## ADP/ATP translocase (ADT2) in Salmo salar [B5DGZ0]

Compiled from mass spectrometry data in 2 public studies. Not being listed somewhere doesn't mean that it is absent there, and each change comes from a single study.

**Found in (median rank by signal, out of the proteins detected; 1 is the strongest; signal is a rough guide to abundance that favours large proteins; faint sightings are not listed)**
• optic tectum; rank 38 of 9400 (1 study)
• telencephalon; rank 47 of 9700 (1 study)
• medulla oblongata; rank 46 of 9100 (1 study)
• cerebellum; rank 49 of 9300 (1 study)
• pituitary gland; rank 190 of 9400 (1 study)
• skin mucus; rank 560 of 860 (1 study)